## Acyl-coenzyme A thioesterase 3 (Acot3) in Mus musculus [Q9QYR7]

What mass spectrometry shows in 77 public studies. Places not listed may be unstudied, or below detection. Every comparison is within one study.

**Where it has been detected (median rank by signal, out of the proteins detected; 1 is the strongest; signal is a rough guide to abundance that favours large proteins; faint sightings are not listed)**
  kidney tubules | no. 260 of 6600 (1 study)
  quadriceps muscle | no. 600 of 4000 (1 study)
  hepatocytes | no. 1600 of 7100 (2 studies, 300 to 2900)
  late 1-cell embryo | no. 1500 of 5200 (2 studies, 1300 to 1600)
  late 2-cell embryo | no. 1500 of 5200 (2 studies, 1200 to 1700)
  MII oocytes | no. 1700 of 5200 (2 studies, 1500 to 1900)
  liver | no. 1800 of 4900 (55 studies, middle half 1100 to 2500)
  oocytes | no. 1700 of 3700 (1 study)
  muscle | no. 2000 of 3500 (1 study)
  kidney | no. 3100 of 6300 (10 studies, middle half 2200 to 3600)
  stomach | no. 3600 of 8000 (2 studies, 2500 to 4800)
  colon (Mus musculus with Citrobacter rodentium) | no. 2800 of 4700 (1 study)
  heart | no. 3400 of 5400 (2 studies, 2000 to 4800)
  embryonic fibroblasts | no. 4100 of 6400 (1 study)

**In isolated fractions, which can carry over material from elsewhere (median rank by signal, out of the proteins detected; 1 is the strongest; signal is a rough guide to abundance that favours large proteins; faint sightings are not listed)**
  primary hepatocytes, insoluble fraction | no. 280 of 2200 (1 study)
  liver, mitochondria | no. 470 of 2400 (3 studies, 220 to 510)
  liver, cytoplasm | no. 1300 of 6600 (1 study)
  liver, nuclear extract | no. 1500 of 6500 (1 study)

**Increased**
  30% caloric restriction vs ad libitum feeding, both with vehicle — kidney of adult male C57Bl6 mice — quantified only in restriction + vehicle (n=5)
  Coasy ASO vs control ASO, both on CDAHFD — liver of mice — 7.4× (n=6)
  IMT vs vehicle, both on a chow diet — liver tissue of adult male C57BL/6N mice on a chow diet — 2.1× (n=3)
  IMT vs vehicle, both on a high-fat diet — liver tissue of adult male C57BL/6N mice on a high-fat diet — 3.1× (n=3)
  high-fat diet vs chow diet, both vehicle-treated — liver tissue of adult male C57BL/6N mice on a high-fat diet vs liver tissue of adult male C57BL/6N mice on a chow diet — 1.7× (n=3)
  IMT vs vehicle, both on a chow diet — ultrapure mitochondria isolated from liver of adult male C57BL/6N mice on a chow diet — 2.4× (n=3); this study has 2 more such comparisons
  lanifibranor (30 mg/kg, 21 days) vs vehicle — liver of female Lal-/- (lysosomal acid lipase-deficient) mice — 13× (n=4)
  high-fat diet vs low-fat diet — liver of mice — 2.7× (n=5)
  high-fat diet vs normal chow diet — liver of mice — 1.9× (n=8)
  postnatal day 15 vs day 10 — oocytes isolated from mouse ovaries — quantified only in P15 (n=6)

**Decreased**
  liver-specific Uox knockout vs control — kidney of mice with hepatocyte-specific Uox deletion and control mice — 2.3× (n=6)
  DEN-induced tumor vs saline-treated liver — mitochondria isolated from liver of adult C3H/HeJ mice — 6.5× (n=8)
  Apc/Smad4 intestinal cancer cachexia vs wild-type littermates, females — liver of C57BL/6N-background mice — 3.6× (n=2)
  SEKI melanoma xenograft cachexia vs tumour-free controls, females — liver of BALB/c nude mice — 1.8× (n=2)
  HPRT1 DsiRNA lipid nanoparticles vs no lipid nanoparticles, wild type — liver of mice — 2× (n=3)
  HPRT1 DsiRNA lipid nanoparticles vs no lipid nanoparticles, LDLR knockout — liver of mice — 1.9× (n=3)
  high-fat diet vs normal chow diet — liver of adult male C57BL/6J mice — 2.3× (n=2)
  hepatocyte Tsc1 knockout vs wild type — livers of adult female mice after 24 h fasting — 1.8× (n=4)
  hepatocyte Tsc1 knockout with RagA GTP vs wild type — livers of adult female mice after 24 h fasting — 3.5× (n=4)
  cold (5 °C) vs thermoneutral (30 °C), 3 weeks — liver of male C57BL/6J mice — 3.2× (n=8)

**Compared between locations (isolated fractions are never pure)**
  kidney vs liver, ZT4 — Mus musculus nuclear extract — 2.3× lower (n=3)
  kidney vs liver, ZT10 — Mus musculus nuclear extract — 2.6× lower (n=3)
  lung vs liver — Mus musculus membranes — quantified only in Liver untreated (n=3)
  lung vs liver, ZT7 — Mus musculus nuclear extract — 1.7× lower (n=3)